## TGGT1_284540 ATP synthase F1, delta subunit protein in Toxoplasma gondii

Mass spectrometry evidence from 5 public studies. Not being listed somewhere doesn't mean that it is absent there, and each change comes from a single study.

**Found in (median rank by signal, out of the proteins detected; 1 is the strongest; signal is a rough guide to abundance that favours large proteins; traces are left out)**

tachyzoites | #580 of 4400 (3 studies, 520 to 1000)
cultured cells | #650 of 2600 (1 study)

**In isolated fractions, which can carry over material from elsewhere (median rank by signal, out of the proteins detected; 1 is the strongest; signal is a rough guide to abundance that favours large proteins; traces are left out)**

tachyzoites, cytoskeleton | #160 of 980 (1 study)